## ilvD – Dihydroxy-acid dehydratase, Proteus mirabilis

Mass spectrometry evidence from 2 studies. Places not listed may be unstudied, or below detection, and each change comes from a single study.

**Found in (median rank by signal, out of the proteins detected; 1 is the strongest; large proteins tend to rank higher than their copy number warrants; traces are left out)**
• cultured cells — rank 220 of 1700 (1 study)
• biofilm (Proteus mirabilis with Escherichia coli) — rank 400 of 5300 (1 study)
• biofilm (Proteus mirabilis with Escherichia coli with Enterococcus faecalis) — rank 550 of 5700 (1 study)
• biofilm (Proteus mirabilis with Enterococcus faecalis) — rank 630 of 5000 (1 study)